**trmR – tRNA 5-hydroxyuridine methyltransferase in Bacillus subtilis**

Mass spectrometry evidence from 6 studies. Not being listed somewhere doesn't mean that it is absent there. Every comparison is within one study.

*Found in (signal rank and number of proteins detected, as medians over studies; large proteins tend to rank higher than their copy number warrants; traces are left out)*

- cultured cells | rank 780 of 1700 (5 studies, 580 to 970)
- pellicle biofilm | rank 1300 of 2500 (1 study)

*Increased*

- ymcA deletion vs (p)ppGpp0 parent, late exponential phase, in Bacillus subtilis 168 cells grown in LB: 1.9× (n=4)

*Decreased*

- 3% ethanol (60 min) vs untreated, in stressosome deletion strain, in Bacillus subtilis PY79 cells with clean deletion of rsbRA-rsbS and all other stressosome components: 1.8× (n=3)
- transition phase vs late exponential phase, wild type, in Bacillus subtilis 168 cells grown in LB: 1.6× (n=4)